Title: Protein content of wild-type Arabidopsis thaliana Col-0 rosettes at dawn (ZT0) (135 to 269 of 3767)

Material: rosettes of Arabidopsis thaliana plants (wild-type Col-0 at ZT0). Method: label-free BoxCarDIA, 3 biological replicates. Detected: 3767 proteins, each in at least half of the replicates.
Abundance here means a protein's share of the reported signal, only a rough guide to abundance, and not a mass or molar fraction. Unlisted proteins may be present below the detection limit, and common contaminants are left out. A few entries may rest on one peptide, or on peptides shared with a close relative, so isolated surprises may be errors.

135. Protochlorophyllide reductase B, chloroplastic (PORB) [P21218] | 1000 ppm
136. Peroxiredoxin Q, chloroplastic (PRXQ) [Q9LU86] | 1000 ppm
137. S-adenosylmethionine synthase 4 (METK4) [Q9LUT2] | 1000 ppm
138. Ferredoxin-dependent glutamate synthase 1, chloroplastic/mitochondrial (GLU1) [Q9ZNZ7] | 1000 ppm
139. HAD superfamily%2C subfamily IIIB acid phosphatase (AT5G44020.1) | 1000 ppm
140. 2-Cys peroxiredoxin BAS1, chloroplastic (BAS1) [Q96291] | 980 ppm
141. Actin-2 (ACT2) [Q96292] | 980 ppm
142. Large ribosomal subunit protein uL30y (RPL7B) [P60040] | 980 ppm
143. Serine hydroxymethyltransferase 2, mitochondrial (SHM2) [Q94C74] | 960 ppm
144. Small ribosomal subunit protein bS1c (RPS1) [Q93VC7] | 960 ppm
145. MIF4G domain-containing protein / MA3 domain-containing protein (At1g80930) [AT1G80930] | 960 ppm
146. Small ribosomal subunit protein eS1z (RPS3AA) [Q9CAV0] | 950 ppm
147. Large ribosomal subunit protein uL10y (RPP0B) [Q42112] | 930 ppm
148. RNA-binding protein CP29B, chloroplastic (CP29B) [Q9ZUU4] | 930 ppm
149. Chaperone protein ClpC1, chloroplastic (CLPC1) [Q9FI56] | 930 ppm
150. Small ribosomal subunit protein eS8z (RPS8A) [Q93VG5] | 920 ppm
151. Large ribosomal subunit protein uL5z (RPL11A/RPL11B) [P42795] | 910 ppm
152. ATP-dependent zinc metalloprotease FTSH 8, chloroplastic (FTSH8) [Q8W585] | 900 ppm
153. Aspartyl protease AED3 (AED3) [O04496] | 890 ppm
154. Glycine-rich RNA-binding protein 8 (RBG8) [Q03251] | 890 ppm
155. Histone H2B.1 (At1g07790) [Q9LQQ4] | 880 ppm
156. Photosystem I reaction center subunit IV A, chloroplastic (PSAE1) [Q9S831] | 880 ppm
157. Ubiquitin-ribosomal protein eS31y fusion protein (RPS27AB/RPS27AC) [P59232] | 880 ppm
158. GTP-binding nuclear protein Ran-4 (RAN4) [Q9FLQ3] | 870 ppm, seen in 2 of 3
159. Large ribosomal subunit protein eL18y (RPL18B) [P42791] | 860 ppm
160. Protochlorophyllide reductase A, chloroplastic (PORA) [Q42536] | 850 ppm
161. Small ribosomal subunit protein uS7cz/uS7cy (rps7-A) [P61841] | 830 ppm
162. Malate dehydrogenase 1, mitochondrial (At1g53240) [Q9ZP06] | 830 ppm
163. Small ribosomal subunit protein uS10y (RPS20B) [Q9STY6] | 830 ppm
164. ATPase%2C F0 complex%2C subunit B/B'%2C bacterial/chloroplast (At4g32260) [AT4G32260] | 830 ppm
165. Pyrophosphate-energized vacuolar membrane proton pump 1 (AVP1) [P31414] | 820 ppm
166. Large ribosomal subunit protein uL14c (rpl14) [P56792] | 810 ppm
167. Glycerate dehydrogenase HPR, peroxisomal (HPR) [Q9C9W5] | 800 ppm
168. Heat shock 70 kDa protein BIP1 (BIP1) [Q9LKR3] | 800 ppm
169. Small ribosomal subunit protein eS6y (RPS6B) [P51430] | 800 ppm
170. Superoxide dismutase [Fe] 1, chloroplastic (FSD1) [P21276] | 790 ppm
171. Protein THYLAKOID FORMATION 1, chloroplastic (THF1) [Q9SKT0] | 790 ppm
172. Large ribosomal subunit protein uL3z (ARP1) [P17094] | 790 ppm
173. V-type proton ATPase catalytic subunit A (VHA-A) [O23654] | 780 ppm
174. Thylakoid lumenal 16.5 kDa protein, chloroplastic (At4g02530) [O22773] | 780 ppm
175. Thioredoxin H2 (TRX2) [Q38879] | 780 ppm
176. Probable ribose-5-phosphate isomerase 3, chloroplastic (RPI3) [Q9S726] | 780 ppm
177. Small ribosomal subunit protein eS10x (RPS10C) [Q9LTF2] | 770 ppm
178. outer envelope membrane protein (AT3G63160.1) | 770 ppm
179. Cytochrome b6-f complex iron-sulfur subunit, chloroplastic (petC) [Q9ZR03] | 770 ppm
180. Large ribosomal subunit protein eL6x (RPL6C/RPL6B) [Q9C9C5] | 760 ppm
181. Porphobilinogen deaminase, chloroplastic (HEMC) [Q43316] | 750 ppm
182. Large ribosomal subunit protein eL8z (RPL7AA) [P49692] | 750 ppm
183. wiskott-aldrich syndrome family protein%2C putative (DUF1118) (AT5G08050.1) | 750 ppm
184. Thylakoid lumenal 29 kDa protein, chloroplastic (TL29) [P82281] | 750 ppm
185. Small ribosomal subunit protein eS30z/eS30y/eS30x (RPS30A) [P49689] | 750 ppm
186. Fructose-bisphosphate aldolase 5, cytosolic (FBA5) [O65581] | 740 ppm
187. ARM repeat superfamily protein (AT5G19820.1) | 740 ppm
188. Nucleoside diphosphate kinase II, chloroplastic (NDPK2) [O64903] | 730 ppm
189. Small ribosomal subunit protein uS11z (RPS14A) [Q9SIH0] | 730 ppm
190. Ketol-acid reductoisomerase, chloroplastic (At3g58610) [Q05758] | 720 ppm
191. Large ribosomal subunit protein eL15z (RPL15A/RPL15B) [O23515] | 720 ppm
192. Small ribosomal subunit protein cS22 (PSRP2) [Q8VYM4] | 720 ppm
193. Small ribosomal subunit protein uS8z/uS8w (RPS15AA) [P42798] | 720 ppm
194. Acyl carrier protein 4, chloroplastic (ACP4) [Q9SW21] | 710 ppm
195. Germin-like protein subfamily 3 member 1 (GLP1) [P94040] | 700 ppm
196. Large ribosomal subunit protein eL38z/eL38y (RPL38A) [O22860] | 700 ppm
197. Small ribosomal subunit protein uS9z (RPS16A) [Q9SK22] | 690 ppm
198. Translationally-controlled tumor protein 1 (TCTP1) [P31265] | 680 ppm
199. Glutathione S-transferase U20 (GSTU20) [Q8L7C9] | 680 ppm
200. Enoyl-[acyl-carrier-protein] reductase [NADH], chloroplastic (MOD1) [Q9SLA8] | 680 ppm
201. Thiamine thiazole synthase, chloroplastic (THI1) [Q38814] | 680 ppm
202. ATP-dependent zinc metalloprotease FTSH 2, chloroplastic (FTSH2) [O80860] | 670 ppm
203. SSUH2-like protein (At1g22630) [AT1G22630] | 670 ppm
204. Glutamate-1-semialdehyde 2,1-aminomutase 2, chloroplastic (GSA2) [Q42522] | 670 ppm
205. Protein PROTON GRADIENT REGULATION 5, chloroplastic (PGR5) [Q9SL05] | 670 ppm
206. Protein PLASTID TRANSCRIPTIONALLY ACTIVE 16, chloroplastic (PTAC16) [Q9STF2] | 670 ppm
207. Polyketide cyclase/dehydrase and lipid transport superfamily protein (At4g23670) [AT4G23670] | 670 ppm
208. ADP-ribosylation factor A1F (AT1G10630.1) | 670 ppm
209. Allene oxide synthase, chloroplastic (CYP74A) [Q96242] | 670 ppm
210. Large ribosomal subunit protein uL2z (RPL8A) [P46286] | 670 ppm
211. 31 kDa ribonucleoprotein, chloroplastic (CP31A) [Q04836] | 670 ppm
212. Large ribosomal subunit protein eL13z (RPL13B) [P41127] | 660 ppm
213. Thioredoxin M4, chloroplastic (At3g15360) [Q9SEU6] | 660 ppm
214. Beta-D-glucopyranosyl abscisate beta-glucosidase (BGLU18) [Q9SE50] | 660 ppm
215. Ribulose-5-phosphate-3-epimerase, chloroplastic (RPE) [Q9SAU2] | 660 ppm
216. Catalase-2 (CAT2) [P25819] | 660 ppm
217. Large ribosomal subunit protein eL30x (RPL30C) [Q9LSA3] | 650 ppm
218. Heat shock 70 kDa protein BIP3 (BIP3) [Q8H1B3] | 650 ppm
219. Large ribosomal subunit protein eL20y (RPL18AB) [P51418] | 650 ppm
220. Large ribosomal subunit protein P2z (RPP2A) [P51407] | 650 ppm
221. GTP-binding nuclear protein Ran-1 (RAN1/RAN2/RAN3) [P41916] | 640 ppm
222. acclimation of photosynthesis to environment (At5g38660) [AT5G38660] | 640 ppm
223. Large ribosomal subunit protein uL16c (rpl16) [P56793] | 640 ppm
224. Large ribosomal subunit protein uL13y (RPL13AB) [Q9LRX8] | 640 ppm
225. Protein HIGH CHLOROPHYLL FLUORESCENCE PHENOTYPE 244, chloroplastic (HCF244) [O65502] | 630 ppm
226. Photosystem II stability/assembly factor HCF136, chloroplastic (HCF136) [O82660] | 630 ppm
227. Small ribosomal subunit protein uS5x (RPS2C) [P49688] | 630 ppm
228. Small ribosomal subunit protein uS11c (rps11) [P56802] | 630 ppm
229. ATP-dependent zinc metalloprotease FTSH 1, chloroplastic (FTSH1) [Q39102] | 630 ppm
230. 2-phosphoglycolate phosphatase 1 (AT5G36700.1) | 630 ppm
231. 5-methyltetrahydropteroyltriglutamate--homocysteine methyltransferase 2 (MS2) [Q9SRV5] | 630 ppm
232. Phosphoglycerate kinase 3, cytosolic (PGK3) [Q9SAJ4] | 620 ppm
233. Thioredoxin H3 (TRX3) [Q42403] | 620 ppm
234. Thylakoid lumenal 17.4 kDa protein, chloroplastic (TL17) [P81760] | 620 ppm
235. Large ribosomal subunit protein uL16y (RPL10B) [Q08770] | 620 ppm
236. Cysteine synthase, mitochondrial (OASC) [Q43725] | 620 ppm
237. Large ribosomal subunit protein uL15c (RPL15) [P25873] | 620 ppm
238. Geranylgeranyl diphosphate reductase, chloroplastic (CHLP) [Q9CA67] | 620 ppm
239. Elongation factor 1-delta 1 (At1g30230) [P48006] | 610 ppm
240. Cysteine synthase, chloroplastic/chromoplastic (OASB) [P47999] | 610 ppm
241. Alanine--tRNA ligase (ALATS) [P36428] | 610 ppm
242. Large ribosomal subunit protein bL20c (rpl20) [P56794] | 600 ppm
243. Monodehydroascorbate reductase 1, peroxisomal (MDAR1) [Q9LFA3] | 600 ppm
244. Bifunctional L-3-cyanoalanine synthase/cysteine synthase C1, mitochondrial (CYSC1) [Q9S757] | 590 ppm
245. Photosystem II 10 kDa polypeptide, chloroplastic (PSBR) [P27202] | 590 ppm
246. Large ribosomal subunit protein eL28z (RPL28A) [O82204] | 590 ppm
247. Brefeldin A-inhibited guanine nucleotide-exchange protein 5 (BIG5) [F4IXW2] | 580 ppm
248. Small ribosomal subunit protein eS26z (RPS26B) [Q8LPJ7] | 580 ppm
249. Oxygen-evolving enhancer protein 1-1, chloroplastic (PSBO1) [P23321] | 580 ppm
250. Small ribosomal subunit protein uS3c (rps3) [P56798] | 580 ppm
251. Phosphoglucomutase, chloroplastic (PGMP) [Q9SCY0] | 570 ppm
252. Small ribosomal subunit protein uS7y (RPS5B) [P51427] | 570 ppm
253. Cysteine synthase 1 (OASA1) [P47998] | 570 ppm
254. Soluble inorganic pyrophosphatase 6, chloroplastic (PPA6) [Q9LXC9] | 570 ppm
255. Heat shock 70 kDa protein 7, chloroplastic (HSP70-7) [Q9LTX9] | 560 ppm
256. Plasma membrane-associated cation-binding protein 1 (PCAP1) [Q96262] | 560 ppm
257. Small ribosomal subunit protein RACK1y (RACK1B) [Q9C4Z6] | 560 ppm
258. Phospholipid hydroperoxide glutathione peroxidase 1, chloroplastic (GPX1) [P52032] | 560 ppm
259. Aspartate aminotransferase, chloroplastic (ASP5) [P46248] | 550 ppm
260. Triose phosphate/phosphate translocator TPT, chloroplastic (TPT) [Q9ZSR7] | 550 ppm
261. Glycine-rich RNA-binding protein 7 (RBG7) [Q03250] | 550 ppm
262. Early nodulin-like protein 2 (ENODL2) [Q9T076] | 550 ppm
263. Small ribosomal subunit protein eS7y (RPS7B) [Q9M885] | 550 ppm
264. Large ribosomal subunit protein uL6c (RPL6) [O23049] | 550 ppm
265. Small ribosomal subunit protein RACK1z (RACK1A) [O24456] | 550 ppm
266. Large ribosomal subunit protein eL27x (RPL27C) [P51419] | 540 ppm
267. Chloroplast stem-loop binding protein of 41 kDa a, chloroplastic (CSP41A) [Q9LYA9] | 540 ppm
268. Serine hydroxymethyltransferase 1, mitochondrial (SHM1) [Q9SZJ5] | 530 ppm
269. Magnesium-chelatase subunit ChlI-1, chloroplastic (CHLI1) [P16127] | 530 ppm